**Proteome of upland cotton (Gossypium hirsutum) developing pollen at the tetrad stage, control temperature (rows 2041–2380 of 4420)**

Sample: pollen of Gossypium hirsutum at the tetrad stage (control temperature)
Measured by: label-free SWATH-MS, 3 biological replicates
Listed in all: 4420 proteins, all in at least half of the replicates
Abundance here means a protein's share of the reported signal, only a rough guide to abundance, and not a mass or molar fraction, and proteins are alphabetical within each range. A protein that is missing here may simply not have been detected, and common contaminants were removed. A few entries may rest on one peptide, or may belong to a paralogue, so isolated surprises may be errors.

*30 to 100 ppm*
A0A1U8HPR0
A0A1U8HUF8
A0A1U8HV66
A0A1U8I191
A0A1U8I3J9
A0A1U8IFW2
A0A1U8IJ50
A0A1U8IQH7
A0A1U8IUB5
A0A1U8IUW2
A0A1U8IYL7
A0A1U8JET2
A0A1U8JHP4
A0A1U8JKL0
A0A1U8JL64
A0A1U8JTI4
A0A1U8JW26
A0A1U8KWP8
A0A1U8LDN3
A0A1U8LGK2
A0A1U8LJH0
A0A1U8LUK3
A0A1U8M0S1
A0A1U8M1Q9
A0A1U8M2Z4
A0A1U8MK13
A0A1U8MUY4
A0A1U8MWH9
A0A1U8MWW2
A0A1U8N0R3
A0A1U8N461
A0A1U8N722
A0A1U8NK81
A0A1U8NPJ2
A0A1U8NS26
A0A1U8NXH2
A0A1U8P1P2
A0A1U8P7W8
A0A1U8PBF0
A0A1U8PCD8
A0A1U8PKB0
A0A1U8PSF1
A0A1U8PTY1
Actin depolymerizing factor (ADF1)
Trans-cinnamate 4-monooxygenase (B5LXY0)
fructokinase (D2D2Z5)
V-type proton ATPase subunit C (DET3)
Fasciclin-like arabinogalactan protein 12 (FLA12)
Fasciclin-like arabinogalactan protein 2 (FLA2)
glutathione transferase (GST)
Sucrose synthase (I1T4R2)
Mitochondrial import inner membrane translocase subunit (LOC107886038)
ATP citrate synthase (LOC107886475)
Alanine--tRNA ligase (LOC107886828)
Non-specific lipid-transfer protein 2 (LOC107887782)
Importin subunit alpha (LOC107888328)
Transmembrane 9 superfamily member (LOC107888422)
DNA replication licensing factor MCM2 (LOC107888519)
Stem-specific protein TSJT1 (LOC107888871)
Protein GID8 homolog isoform X1 (LOC107888996)
Epoxide hydrolase A (LOC107889001)
phosphoribosylaminoimidazole carboxylase (LOC107889325)
60S ribosomal protein L12-3 (LOC107889602)
Protein transport protein SEC23 (LOC107890510)
transaldolase (LOC107890651)
Aldo-keto reductase family 4 member C8 isoform X2 (LOC107891074)
Cell division cycle protein 48 homolog (LOC107891143)
Zinc finger CCCH domain-containing protein 30 (LOC107891292)
Cysteine proteinase inhibitor (LOC107891454)
Uncharacterized protein At2g27730, mitochondrial (LOC107891528)
RuvB-like helicase (LOC107891536)
RNA helicase (LOC107891725)
Splicing factor SF3a60 homolog (LOC107891758)
Protein EARLY-RESPONSIVE TO DEHYDRATION 7, chloroplastic (LOC107891922)
Glycerol-3-phosphate dehydrogenase [NAD(+)] (LOC107892221)
Uncharacterized protein LOC107892304 (LOC107892304)
Aldose 1-epimerase (LOC107892351)
5-methyltetrahydropteroyltriglutamate--homocysteine S-methyltransferase (LOC107893151)
CCR4-NOT transcription complex subunit 3 isoform X5 (LOC107893651)
Zinc finger matrin-type protein 2 (LOC107893941)
Dynamin-related protein 5A (LOC107893959)
Diacylglycerol kinase (LOC107894122)
Probable aldo-keto reductase 1 (LOC107894809)
Aminoacyl tRNA synthase complex-interacting multifunctional protein 1 (LOC107896228)
Cell division protein FtsZ homolog 2-1, chloroplastic isoform X2 (LOC107896355)
Nudix hydrolase 14, chloroplastic (LOC107896491)
Probable serine protease EDA2 (LOC107896563)
U5 small nuclear ribonucleoprotein 40 kDa protein (LOC107896773)
Translocon-associated protein subunit beta (LOC107897297)
Aspartic proteinase nepenthesin-1 (LOC107897499)
Xaa-Pro aminopeptidase (LOC107897525)
Pyruvate kinase (LOC107897689)
NADH dehydrogenase [ubiquinone] 1 beta subcomplex subunit 10-B-like (LOC107897922)
Isocitrate dehydrogenase [NAD] regulatory subunit 1, mitochondrial (LOC107898537)
Translin (LOC107899466)
S-adenosylmethionine synthase (LOC107899476)
Tetratricopeptide repeat protein 1 (LOC107899689)
H(+)-transporting two-sector ATPase (LOC107900061)
Fasciclin-like arabinogalactan protein 14 (LOC107900169)
Aminomethyltransferase (LOC107900587)
AT-hook motif nuclear-localized protein (LOC107900856)
ATPase GET3A (LOC107900913)
ATPase family AAA domain-containing protein 3C (LOC107901343)
Triphosphate tunnel metalloenzyme 3 (LOC107901344)
Importin-5 (LOC107901999)
C2 domain-containing protein (LOC107903433)
Fruit protein pKIWI502 (LOC107903742)
Late embryogenesis abundant protein 47 (LOC107904295)
Translation initiation factor eIF2B subunit beta (LOC107904422)
Xylose isomerase (LOC107904426)
Annexin D4 (LOC107904427)
Hsp70-Hsp90 organizing protein 3 (LOC107904510)
UBA domain-containing protein (LOC107904578)
Outer envelope protein 64, chloroplastic (LOC107904681)
50S ribosomal protein L21, chloroplastic (LOC107904880)
Xylulose kinase (LOC107905188)
DnaJ protein P58IPK homolog (LOC107905293)
Poly [ADP-ribose] polymerase tankyrase (LOC107905329)
Pyruvate kinase (LOC107905348)
Alpha-1,4 glucan phosphorylase (LOC107905809)
Probable calcium-binding protein CML13 (LOC107905948)
Coatomer subunit alpha (LOC107908815)
AP complex subunit sigma (LOC107908992)
Dihydroorotate dehydrogenase (quinone), mitochondrial (LOC107909020)
26S proteasome non-ATPase regulatory subunit 8 homolog A (LOC107909070)
Alpha-galactosidase (LOC107909719)
Protein SPIRAL1-like 1 (LOC107910145)
Uncharacterized protein LOC107910233 isoform X1 (LOC107910233)
Lysine--tRNA ligase (LOC107910269)
CREG-like beta-barrel domain-containing protein (LOC107910611)
Chaperone protein DnaJ isoform X1 (LOC107910614)
1,4-alpha-glucan branching enzyme (LOC107910685)
BZIP transcription factor 29 (LOC107910718)
Methylesterase 10 (LOC107911992)
Peroxidase (LOC107912053)
Uncharacterized protein (LOC107912303)
Pectinesterase (LOC107912360)
Heparanase-like protein 3 (LOC107912568)
Gamma aminobutyrate transaminase 3, chloroplastic (LOC107912667)
Gamma carbonic anhydrase 1, mitochondrial (LOC107913086)
T-complex protein 1 subunit eta (LOC107913599)
Heat shock 70 kDa protein 14 (LOC107913939)
Large ribosomal subunit protein uL18c (LOC107913961)
Eukaryotic translation initiation factor 3 subunit D (LOC107913967)
Prefoldin subunit 6 (LOC107914005)
Arginase 1, mitochondrial (LOC107914032)
Methyl-CpG-binding domain-containing protein 11 isoform X1 (LOC107914157)
WD repeat-containing protein 82-like (LOC107914232)
Probable carboxylesterase 18 (LOC107914459)
Vacuolar-sorting receptor 1 isoform X2 (LOC107914526)
alanine--glyoxylate transaminase (LOC107914562)
Lysine--tRNA ligase (LOC107914617)
RAN GTPase-activating protein 1 (LOC107914639)
Small ribosomal subunit protein eS1 (LOC107914996)
dolichyl-diphosphooligosaccharide--protein glycotransferase (LOC107915172)
Leucine-rich repeat receptor-like serine/threonine-protein kinase BAM1 (LOC107915403)
60S ribosomal protein L13 (LOC107915465)
Uncharacterized protein isoform X1 (LOC107915840)
Probable peroxygenase 3 (LOC107915922)
Flap endonuclease 1 (LOC107916254)
5-formyltetrahydrofolate cyclo-ligase (LOC107916295)
Uncharacterized protein isoform X1 (LOC107917767)
protein disulfide-isomerase (LOC107917919)
Chalcone-flavonone isomerase family protein (LOC107918454)
Sm-like protein LSM7 (LOC107918492)
KH domain-containing protein HEN4 isoform X1 (LOC107919848)
Adenylyl cyclase-associated protein (LOC107919968)
Dynamin-related protein 1E (LOC107920072)
Ribosome-inactivating protein (LOC107920125)
Ubiquitin receptor RAD23 (LOC107920589)
Calreticulin (LOC107920612)
(+)-delta-cadinene synthase (LOC107920690)
66 kDa stress protein (LOC107921291)
AT-hook motif nuclear-localized protein (LOC107922009)
Glucose-6-phosphate isomerase (LOC107922074)
Coiled-coil domain-containing protein 124 (LOC107922116)
Villin-3 isoform X3 (LOC107923501)
Chorismate synthase (LOC107923860)
Cytochrome b5 (LOC107924203)
Uncharacterized protein At1g03900 isoform X2 (LOC107924242)
Target of Myb protein 1-like (LOC107924386)
Phenylacetaldehyde reductase (LOC107924640)
acetyl-CoA C-acyltransferase (LOC107924670)
Carboxypeptidase (LOC107924821)
Berberine bridge enzyme-like 21 (LOC107925128)
Ras-related protein RABA1f (LOC107925245)
Partner of Y14 and mago (LOC107925364)
1,4-alpha-glucan branching enzyme (LOC107925642)
Ankyrin repeat and SAM domain-containing protein 6 isoform X1 (LOC107925838)
Ankyrin repeat and SAM domain-containing protein 6 (LOC107925839)
L-galactono-1,4-lactone dehydrogenase, mitochondrial (LOC107925893)
Nicotinamide-nucleotide adenylyltransferase (LOC107926140)
Villin-4 (LOC107926230)
Peptide-methionine (R)-S-oxide reductase (LOC107926360)
Methyltransferase (LOC107926618)
Superoxide dismutase copper chaperone (LOC107926973)
2-alkenal reductase (NADP(+)-dependent) (LOC107927428)
DNA-directed RNA polymerase subunit (LOC107928093)
Momilactone A synthase (LOC107928123)
Fra a 1-associated protein (LOC107928129)
Uncharacterized protein LOC107925677 (LOC107928218)
(S)-ureidoglycine aminohydrolase cupin domain-containing protein (LOC107928242)
Iron-sulfur cluster assembly protein (LOC107928382)
Defective in cullin neddylation protein (LOC107928388)
26S proteasome non-ATPase regulatory subunit 8 homolog A (LOC107928402)
Beta-ureidopropionase (LOC107928954)
RNA-binding KH domain-containing protein RCF3 isoform X1 (LOC107929548)
DUF7725 domain-containing protein (LOC107929567)
Uncharacterized protein LOC107930173 (LOC107930173)
Protein LHCP TRANSLOCATION DEFECT (LOC107930297)
H(+)-exporting diphosphatase (LOC107930386)
Cell wall integrity protein scw1 (LOC107930408)
EH domain-containing protein 2 isoform X2 (LOC107930439)
40S ribosomal protein S13 (LOC107930951)
AT-hook motif nuclear-localized protein (LOC107931337)
Nucleoside diphosphate kinase (LOC107931375)
Ubiquitin domain-containing protein DSK2a isoform X1 (LOC107931910)
Transcription factor ABORTED MICROSPORES isoform X2 (LOC107932461)
Protein FERTILITY RESTORER RF2, mitochondrial isoform X1 (LOC107932668)
Sulfotransferase (LOC107932743)
WD-40 repeat-containing protein MSI1 (LOC107933309)
AP-4 complex subunit epsilon (LOC107933487)
ADP-glucose phosphorylase (LOC107933820)
Probable nucleolar protein 5-2 (LOC107933838)
CBS domain-containing protein CBSX2, chloroplastic (LOC107935042)
Uncharacterized protein isoform X2 (LOC107935105)
Uncharacterized protein isoform X1 (LOC107935131)
phosphoenolpyruvate carboxykinase (ATP) (LOC107935259)
Huntingtin-interacting protein K (LOC107936091)
Pre-mRNA-processing factor 19 (LOC107936145)
LOW QUALITY PROTEIN: UDP-N-acetylmuramoylalanine--D-glutamate ligase (LOC107936155)
ATP synthase subunit delta, chloroplastic (LOC107936179)
Pleckstrin homology domain-containing protein 1-like (LOC107936204)
Eukaryotic translation initiation factor 3 subunit M (LOC107937165)
ESCRT-related protein CHMP1B (LOC107937287)
Clathrin light chain (LOC107937771)
Succinate dehydrogenase assembly factor 2, mitochondrial (LOC107937997)
Calnexin homolog (LOC107938025)
50S ribosomal protein L13, chloroplastic (LOC107938280)
UDP-glycosyltransferase 92A1 isoform X1 (LOC107938717)
Calreticulin (LOC107938718)
serine--tRNA ligase (LOC107938878)
Outer envelope pore protein 24A, chloroplastic (LOC107940079)
Calmodulin (LOC107940778)
Mitochondrial pyruvate carrier (LOC107941033)
Gamma carbonic anhydrase 1, mitochondrial (LOC107941183)
Coiled-coil-helix-coiled-coil-helix domain-containing protein 10, mitochondrial (LOC107941550)
SNF1-related protein kinase regulatory subunit gamma-1 (LOC107941973)
E3 ubiquitin-protein ligase CSU1 (LOC107942073)
Protein RCC2 isoform X1 (LOC107942262)
L-aspartate oxidase (LOC107942329)
Uncharacterized protein LOC107943169 (LOC107943169)
Coiled-coil-helix-coiled-coil-helix domain-containing protein 3, mitochondrial-like (LOC107943445)
LOW QUALITY PROTEIN: chloroplast envelope quinone oxidoreductase homolog (LOC107943456)
Uncharacterized protein LOC107943609 (LOC107943609)
Glycerol-3-phosphate dehydrogenase (LOC107943654)
60S acidic ribosomal protein P2-1 (LOC107943985)
Uncharacterized protein isoform X1 (LOC107945388)
ABC transporter D family member 1 (LOC107945455)
Thioredoxin domain-containing protein PLP3B-like (LOC107945828)
Protein-L-isoaspartate O-methyltransferase (LOC107946587)
Calnexin homolog (LOC107946628)
Probable ATP synthase 24 kDa subunit, mitochondrial (LOC107946977)
Glutathione peroxidase (LOC107947021)
Cytochrome b5-like isoform X1 (LOC107947202)
Protein HLB1 isoform X1 (LOC107948140)
Carboxypeptidase (LOC107948260)
Probable protein phosphatase 2C 39 (LOC107948680)
Protein DJ-1 homolog B (LOC107948788)
Protein ROH1 (LOC107949021)
phosphoribosylaminoimidazole carboxylase (LOC107949056)
plant cystathionine gamma-synthase (LOC107949182)
Uncharacterized protein isoform X1 (LOC107949282)
2-C-methyl-D-erythritol 2,4-cyclodiphosphate synthase (LOC107949505)
Alpha-mannosidase (LOC107949631)
Uncharacterized protein At2g39795, mitochondrial (LOC107949794)
CBS domain-containing protein CBSCBSPB5 isoform X3 (LOC107950181)
Acyl-coenzyme A thioesterase 13 (LOC107950209)
Eukaryotic translation initiation factor 3 subunit G (LOC107950247)
Apoptotic chromatin condensation inducer in the nucleus (LOC107950385)
Cinnamoyl-CoA reductase 1 (LOC107950404)
Protein transport protein SEC31 homolog B (LOC107950735)
Acyl carrier protein (LOC107950764)
Splicing factor U2af small subunit B (LOC107951030)
Eukaryotic translation initiation factor 5A (LOC107951259)
Probable acyl-activating enzyme 1, peroxisomal (LOC107951297)
Biotin carboxylase (LOC107951345)
Trafficking protein particle complex subunit 2 (LOC107951349)
Aspartyl protease AED3 (LOC107951411)
Signal peptidase complex subunit 2 (LOC107951445)
Mediator of RNA polymerase II transcription subunit 22b (LOC107951581)
Succinate--CoA ligase [ADP-forming] subunit beta, mitochondrial (LOC107952883)
pyridoxal 5'-phosphate synthase (LOC107952967)
DUF7798 domain-containing protein (LOC107953413)
4a-hydroxytetrahydrobiopterin dehydratase (LOC107953604)
Aspartate aminotransferase (LOC107953834)
E2 ubiquitin-conjugating enzyme (LOC107953836)
Myosin-11 (LOC107953907)
N6-adenosine-methyltransferase non-catalytic subunit MTB (LOC107953938)
Protein AE7 (LOC107954298)
S-adenosylmethionine synthase (LOC107954389)
Aspartyl protease family protein 2 (LOC107954487)
Probable plastid-lipid-associated protein 11, chloroplastic (LOC107954559)
Polyadenylate-binding protein 1 isoform X1 (LOC107955099)
Heat shock 70 kDa protein 17 (LOC107955358)
Methyltransferase (LOC107956470)
ATPase GET3B isoform X1 (LOC107957367)
adenylate kinase (LOC107957472)
phosphoglycerate mutase (2,3-diphosphoglycerate-dependent) (LOC107957731)
GEM-like protein 1 (LOC107957801)
Glucose-6-phosphate isomerase (LOC107957810)
AP-4 complex subunit mu (LOC107957817)
Dihydroflavonol 4-reductase (LOC107957957)
LOW QUALITY PROTEIN: 60S ribosomal protein L4 (LOC107957964)
A-kinase anchor protein 17A isoform X1 (LOC107958193)
Prostaglandin E synthase 2 (LOC107958209)
Subtilisin-like protease SBT1.4 (LOC107958363)
Uncharacterized protein At2g39795, mitochondrial (LOC107958451)
Probable NOT transcription complex subunit VIP2 isoform X5 (LOC107959074)
Neutral ceramidase (LOC107959162)
Lysosomal beta glucosidase (LOC107959239)
ADP/ATP translocase (LOC107959311)
Basic leucine zipper and W2 domain-containing protein 2 (LOC107959401)
Clathrin interactor EPSIN 1 (LOC107959489)
2-oxoglutarate dehydrogenase, mitochondrial (LOC107959879)
Hydrolase C777.06c (LOC107960269)
60S acidic ribosomal protein P0 (LOC107960342)
glucan endo-1,3-beta-D-glucosidase (LOC107960412)
Receptor-like protein kinase HSL1 (LOC107960507)
PHD finger protein ALFIN-LIKE (LOC107961649)
14-3-3-like protein (LOC107962242)
Acyl-CoA-binding protein-like isoform X1 (LOC107963588)
Hydroxymethylglutaryl-CoA synthase (LOC107963679)
Protein phosphatase 1 regulatory inhibitor subunit PPP1R8 homolog isoform X4 (LOC107963738)
14-3-3-like protein D isoform X1 (LOC121202806)
PB1 domain-containing protein (LOC121202994)
Protein FLX-like 4 (LOC121203006)
LOW QUALITY PROTEIN: bifunctional protein FolD 4, chloroplastic-like (LOC121203067)
Profilin (PFN2)
aminobutyraldehyde dehydrogenase (Q6S9W9)